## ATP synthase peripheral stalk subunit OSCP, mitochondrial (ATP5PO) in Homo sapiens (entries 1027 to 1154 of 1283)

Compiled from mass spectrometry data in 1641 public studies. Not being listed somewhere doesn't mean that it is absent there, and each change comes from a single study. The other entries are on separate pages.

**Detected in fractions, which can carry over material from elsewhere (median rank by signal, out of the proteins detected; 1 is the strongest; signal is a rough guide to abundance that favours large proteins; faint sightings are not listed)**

  U2OS cells, chromatin; #770 of 4400 (2 studies, 680 to 850)
  Caco-2 cells, membranes; #600 of 2600 (1 study)
  white matter, extracellular vesicles; #700 of 3500 (1 study)
  HCT116 cells, cytoplasm; #640 of 2700 (1 study)
  U2OS cells, nucleus; #680 of 3100 (1 study)
  KG-1a cells, SMA-resistant membranes; #640 of 2700 (1 study)
  fibroblasts, organelles; #1000 of 6700 (1 study)
  fetal cortex cerebroids, cellular CHAPS-soluble fraction; #690 of 2700 (1 study)
  RS4;11 cells, cell surface; #690 of 2600 (1 study)
  myoblasts, membranes; #750 of 3000 (1 study)
  K562 cells, lysosomes; #840 of 3700 (1 study)
  SUP-B15 cells, cell surface; #660 of 2300 (1 study)
  Huh7 cells, cytoplasm; #1100 of 5700 (1 study)
  fibroblasts, organelles (Homo sapiens with Murine respirovirus); #1200 of 6700 (1 study)
  EBV B lymphoblastoid cells, cell surface; #760 of 2700 (1 study)
  MM.1S cells, cell surface; #790 of 2900 (1 study)
  HEK293 cells, chromatin; #980 of 4500 (1 study)
  fibroblasts, nucleus (Homo sapiens with Murine respirovirus); #1300 of 6600 (1 study)
  RPE1 cells, chromatin; #1100 of 4600 (1 study)
  HEK293T cells, microsomes; #1300 of 6400 (1 study)
  16HBE14o- cells, microvesicles (Homo sapiens with Mycobacteroides abscessus); #1100 of 4500 (1 study)
  fibroblasts, nucleus; #1300 of 6600 (1 study)
  bronchial epithelial cells, mucus; #1100 of 4000 (1 study)
  vascular smooth muscle cells, extracellular vesicles; #1100 of 3900 (1 study)
  A549 cells, late endosomes (Homo sapiens with Influenza A virus); #1500 of 7200 (1 study)
  HEK293F cells, nucleus; #1300 of 5100 (1 study)
  K562 cells, NP-40-soluble fraction; #1400 of 5400 (1 study)
  A549 cells, early endosomes (Homo sapiens with Influenza A virus); #1900 of 7400 (1 study)

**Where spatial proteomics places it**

  mitochondrion; U2OS cells, Flp-In 293 cells, MRC-5 cells, fibroblasts, HFFF2 cells, HEK293 cells, THP-1 cells, iNeurons, iPSC-CMs, CFBE41o- cells, A549 cells

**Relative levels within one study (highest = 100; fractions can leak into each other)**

  prostate cancer cell lines 100, autonomic ganglia cancer cell lines 86, bone cancer cell lines 67, soft tissue cancer cell lines 63, down to haematopoietic and lymphoid cancer cell lines 36
  cortical neurons 100, neural progenitor cells 29, induced pluripotent stem cells 15
  hepatocytes 100, Kupffer cells 45, hepatic stellate cells 22, liver sinusoidal endothelial cells 12
  SUP-B15 cells cell surface 100, RS4;11 cells cell surface 93, EBV B lymphoblastoid cells cell surface 68, KOPN-8 cells cell surface 56, down to TOM-1 cells cell surface 40
  HL-60 cells 100, Kasumi-1 cells 72, THP-1 cells 68, SIG-M5 cells 65, down to KG-1a cells 25
  SK-MEL-1 cells 100, RPMI-7951 cells 62, A375 cells 59, SH-4 cells 58, down to SK-MEL-3 cells 46
  TT cells 100, KYSE-270 cells 83, SU.86.86 cells 43, COR-L24 cells 36
  AsPC-1 cells 100, Hs 766T cells 89, MIA PaCa-2 cells 65, PL45 cells 46
  Caco-2 cells membranes 100, SK-BR-3 cells membranes 92, PNT2 cells membranes 36
  NUGC cells 100, MKN cells 56, HFE cells 45
  fractions of trophectoderm stem cells: nanovesicles 100, whole 37, extracellular vesicles 7
  AsPC-1 cells 100, MIA PaCa-2 cells 71, HPAC cells 68, Panc 10.05 cells 63, down to PANC-1 cells 30
  OVSAHO cells 100, A2780 cells 71, SK-OV-3 cells 60, IGROV1 cells 54, down to ES-2 cells 32
  bone marrow reticulocytes 100
  MCF10A cells 100, BT-549 cells 30, MDA-MB-231 cells 19
  fractions of HEK293T cells: whole 100, REEP5-positive ER membrane vesicles 57, microsomes 39
  fractions of HEK293T cells: whole 100, SEC61b-positive ER membrane vesicles 45, microsomes 43
  fractions of MDA-MB-231 cells: blebbisomes 100, motile vesicles 78, large extracellular vesicles 25, small extracellular vesicles 1

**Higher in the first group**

  human 1BR3-hTERT immortalized fibroblasts; 6 Gy irradiation (48 h) vs untreated, in PBRM1 knockout cells: 1.3-fold (n=2)
  human A549 lung adenocarcinoma cells pre-treated with interferon alpha; RTCB knockout vs non-targeting control, both pre-treated with interferon alpha: 1.5-fold (n=4)
  human ASC/TERT1 adipose-derived mesenchymal stem cells carrying an empty vector; osteogenic induction for 14 days vs growth medium (day 0), mock control cells: 1.6-fold (n=3)
  primary human brain astrocytes cultured from healthy cortical tissue; HIV-1 and SARS-CoV-2 co-infection vs mock: 1.3-fold (n=3)
  human bone marrow-derived mesenchymal stromal cells expanded in culture; adipogenic differentiation (14 days) vs undifferentiated: 2.1-fold (n=5)
  chronically stimulated human primary CD8+ T cells expanded in culture; TWS119 (7 µmol/L) vs DMSO: 1.6-fold (n=3)
  cortical neurons differentiated from human induced pluripotent stem cells vs neural progenitor cells differentiated from human induced pluripotent stem cells; neurons vs neural progenitor cells: 3.2-fold (n=6)
  10-week cortical organoids differentiated from human induced pluripotent stem cells vs human induced pluripotent stem cells (UCLiOO017-A-1 line); cortical organoids (IDMA medium) vs undifferentiated iPSCs: 2.4-fold (n=3)
  10-week cortical organoids differentiated from human induced pluripotent stem cells vs human induced pluripotent stem cells (UCLiOO017-A-1 line); cortical organoids (BrainPhys medium) vs undifferentiated iPSCs: 2.6-fold (n=3)
  human neocortex-derived neuroepithelial stem cell cultures; 30 days of differentiation vs undifferentiated stem cells: 1.7-fold (n=3)
  human neocortex-derived neuroepithelial stem cell cultures; 60 days of differentiation vs undifferentiated stem cells: 2.7-fold (n=3)
  human neocortex-derived neuroepithelial stem cell cultures; 90 days of differentiation vs undifferentiated stem cells: 2.1-fold (n=3)
  human neocortex-derived neuroepithelial stem cell cultures; 120 days of differentiation vs undifferentiated stem cells: 2.9-fold (n=2)
  adipocytes differentiated in culture from stromal vascular fraction cells of human subcutaneous adipose tissue; rosiglitazone vs solvent control: 3.3-fold (n=7)
  esophageal epithelial biopsies from adults; eosinophilic esophagitis vs healthy control: 2.2-fold (n=10)
  human EW-3 Ewing sarcoma cells with doxycycline-inducible EWSR1-ERG shRNA; doxycycline-induced EWSR1-ERG knockdown vs untreated: 1.5-fold (n=3)
  culture medium of human HaCaT keratinocytes; V8 protease (24 h) vs vehicle control: 2.2-fold (n=5)
  human HEK293 cells; MFN2-FLAG re-expression vs MFN2 knockout: 1.7-fold (n=5)
  human HEK293T cells; 15 µM BI8626 (24 h) vs DMSO vehicle: 1.5-fold (n=4)
  human HEK293T cells; MG132 vs DMSO in cysteine-free medium: 2.3-fold (n=4)
  human HEK293T cells; MLN4924 vs DMSO in cysteine-free medium: 1.5-fold (n=4)
  human induced pluripotent stem cells undergoing hepatogenic differentiation; day 12 of HC3X differentiation vs day 0 undifferentiated: 1.7-fold (n=4)
  human induced pluripotent stem cells undergoing hepatogenic differentiation; day 20 of HC3X differentiation vs day 0 undifferentiated: 2-fold (n=4)
  human HMC3 microglial cells; Torin2 (24 h) vs DMSO: 1.5-fold (n=3)
  human IMR-32 neuroblastoma cells stably transduced with shRNA lentivirus; PHLDA1 silencing vs control shRNA: 1.5-fold (n=5)
  NP-40-insoluble fraction of human IMR90 lung fibroblasts; replicative senescent vs proliferative, both ATP-supplemented: 1.9-fold (n=4)
  proliferative early-passage human IMR90 lung fibroblasts; Inflachromene (5 days) vs untreated: 2.1-fold (n=3)
  induced hepatocytes differentiated from human iPSCs in culture vs human induced pluripotent stem cells; induced hepatocytes vs iPSCs, both control: 1.7-fold (n=5)
  human hiPSC-derived Ngn2-induced neurons vs human hiPSCs; Ngn2-induced neurons (18 days) vs hiPSCs: 2.2-fold (n=2)
  H9 human embryonic stem cells differentiating into induced neurons by NGN2 induction; day 4 vs day 0 of neuronal differentiation: 1.3-fold (n=2)
  H9 human embryonic stem cells differentiating into induced neurons by NGN2 induction; day 10 vs day 0 of neuronal differentiation: 1.5-fold (n=2)
  H9 human embryonic stem cells differentiating into induced neurons by NGN2 induction; day 12 vs day 0 of neuronal differentiation: 1.4-fold (n=2)
  day-12 induced neurons derived from human H9 embryonic stem cells; ATG12 knockout vs wild type: 1.3-fold (n=3)
  human iPSC-derived NGN2-induced glial-free excitatory neurons (igNeurons) differentiated from iPSCs; 9 days of differentiation vs undifferentiated iPSCs: 2-fold (n=3)
  human iPSC-derived NGN2-induced glial-free excitatory neurons (igNeurons) differentiated from iPSCs; day 40 neurons vs undifferentiated iPSCs: 3.4-fold (n=3)
  human iPSC-derived cells carrying doxycycline-inducible NGN2, cultured feeder-free; day 7 of neuronal induction vs undifferentiated iPSCs: 1.9-fold (n=3)
  human iPSC-derived cells carrying doxycycline-inducible NGN2, cultured feeder-free; day 14 of neuronal induction vs undifferentiated iPSCs: 2.1-fold (n=3)
  human iPSC-derived cardiomyocytes; day 60 vs day 5 of maturation, wild type: 5.6-fold (n=3)
  human iPSC-derived cardiomyocytes; day 60 vs day 5 of maturation, cTnC D65A mutant: 7.2-fold (n=3)
  human KOLF2.1J iPSCs differentiated into neurons in culture; day 7 of neuronal differentiation vs undifferentiated iPSCs: 2-fold (n=5)
  human KOLF2.1J iPSCs differentiated into neurons in culture; day 10 of neuronal differentiation vs undifferentiated iPSCs: 2.2-fold (n=5)
  human KOLF2.1J iPSCs differentiated into neurons in culture; day 14 of neuronal differentiation vs undifferentiated iPSCs: 2.7-fold (n=5)
  human KOLF2.1J iPSCs differentiated into neurons in culture; day 21 of neuronal differentiation vs undifferentiated iPSCs: 2.4-fold (n=5)
  human KOLF2.1J iPSCs differentiated into neurons in culture; day 28 of neuronal differentiation vs undifferentiated iPSCs: 2.5-fold (n=5)
  human NGN3-inducible iPSC-derived neurons (NGN3m line) differentiated in culture; day 5 vs day 0 of doxycycline-induced NGN3 differentiation: 2.1-fold (n=3)
  human Ff-I01 iPSCs differentiated into hepatocyte-like cells in 2D culture; day 7 of differentiation vs day 0 iPSCs: 1.6-fold (n=3)
  human Ff-I01 iPSCs differentiated into hepatocyte-like cells in 2D culture; day 13 of differentiation vs day 0 iPSCs: 1.6-fold (n=3)
  human Ff-I01 iPSCs differentiated into hepatocyte-like cells in 2D culture; day 17 of differentiation vs day 0 iPSCs: 1.7-fold (n=2)
  human jejunal enteroids derived from adult stem cells; apical-out suspension culture vs Matrigel culture, both in differentiation medium for 6 days: 1.6-fold (n=4)
  human K562 chronic myeloid leukemia cells and their imatinib-resistant derivative ImR; imatinib-resistant ImR vs parental K562, both drug-free: 2.2-fold (n=4)
  immortalized human KM155C25 skeletal muscle satellite cells; differentiation day 1 (24 h) vs proliferating myoblasts (day -1): 1.3-fold (n=3)
  immortalized human KM155C25 skeletal muscle satellite cells; differentiation day 2 (48 h) vs proliferating myoblasts (day -1): 1.4-fold (n=3)
  immortalized human KM155C25 skeletal muscle satellite cells; differentiation day 3 (72 h) vs proliferating myoblasts (day -1): 1.5-fold (n=3)
  immortalized human KM155C25 skeletal muscle satellite cells; differentiation day 4 (96 h) vs proliferating myoblasts (day -1): 1.6-fold (n=3)
  fresh-frozen tumour tissue from patients with liver or bile duct cancers; hepatocellular carcinoma vs intrahepatic cholangiocarcinoma on normal liver: 1.7-fold (n=6)
  human MCF7 breast cancer cells; tamoxifen-resistant (TAMR) vs parental, both serum-starved and unstimulated: 1.7-fold (n=3)
  human MDA-MB-231 triple-negative breast cancer cells; radioresistant vs parental (radiosensitive): 1.7-fold (n=3)
  human MM.1S multiple myeloma cells; E14 (1 µM, 18 h) vs DMSO: 2.1-fold (n=4)
  human MOLM-14 acute myeloid leukemia cells; 100 nM crenolanib vs DMSO control: 1.4-fold (n=3)
  immortalized human skeletal muscle cells (7304.1 line) in differentiation medium vs immortalized human skeletal muscle cells (7304.1 line) in proliferation medium; differentiation medium vs proliferation medium: 1.7-fold (n=3)
  primary human myotubes differentiated in culture from skeletal muscle myoblasts in serum-free medium; day 10 vs day 1 of differentiation, with IGF1: 1.7-fold (n=4)
  human OMM2.5 uveal melanoma cells expressing Cas9 with a doxycycline-inducible CDS2 sgRNA; doxycycline-induced CDS2 knockout vs DMSO vehicle: 1.4-fold (n=3)
  human PANC-1 pancreatic cancer cells; RMC-7977 (168 h) vs DMSO: 1.7-fold (n=3)
  human PaTu-8902 pancreatic cancer cells; 500 nM brequinar (7 days) vs DMSO: 1.4-fold (n=3)
  human PaTu-8902 pancreatic cancer cells; 5 uM brequinar (7 days) vs DMSO: 1.4-fold (n=3)
  human PaTu-8988T pancreatic cancer cells; 5 uM brequinar (24 h) vs DMSO: 1.4-fold (n=3)
  single human PC3 prostate cancer cells; cisplatin-induced drug-resistant cells vs parental: 11-fold (n=72)
  prostate tissue from men after radical prostatectomy; prostate cancer (all five grades pooled) vs benign prostatic hyperplasia: 1.7-fold (n=5)
  human ReNcell neural stem cells differentiated into neurons; day 18 vs day 0 of neuronal induction, 2D culture: 2.1-fold (n=2)
  human ReNcell neural stem cells differentiated into neurons; day 8 vs day 0 of neuronal induction, 3D culture: 1.4-fold (n=2)
  human ReNcell neural stem cells differentiated into neurons; day 18 vs day 0 of neuronal induction, 3D culture: 1.6-fold (n=2)
  human SH-SY5Y neuroblastoma cells; FT671 vs DMSO, undifferentiated: 1.5-fold (n=3)
  human SH-SY5Y neuroblastoma cells; retinoic acid in 10% FBS for 6 days vs undifferentiated: 2.1-fold (n=3)
  human SH-SY5Y neuroblastoma cells; retinoic acid then retinoic acid plus TPA in 10% FBS for 6 days vs undifferentiated: 1.6-fold (n=3)
  human SH-SY5Y neuroblastoma cells; differentiation for 10 days vs undifferentiated, wild type: 1.6-fold (n=3)
  vastus lateralis skeletal muscle of adult men; long-term endurance training vs untrained, in men: 1.4-fold (n=9)
  vastus lateralis skeletal muscle of adult women; long-term endurance training vs untrained, in women: 1.3-fold (n=8)
  patient-derived SU-DIPGXIII diffuse midline glioma cells; FB23-2 (8 µM, 24 h) vs DMSO: 2.1-fold (n=3)
  human SW620 colorectal cancer cells; oxaliplatin vs untreated, both with OGT knockdown: 1.6-fold (n=3)
  intact dorsal forebrain-enriched telencephalic organoids grown from human H9 embryonic stem cells; day 60 vs day 40: 1.3-fold (n=3)
  culture supernatant of human THP-1 cells; TNF plus cycloheximide (4 h) vs before treatment: quantified only in 4 h (n=4)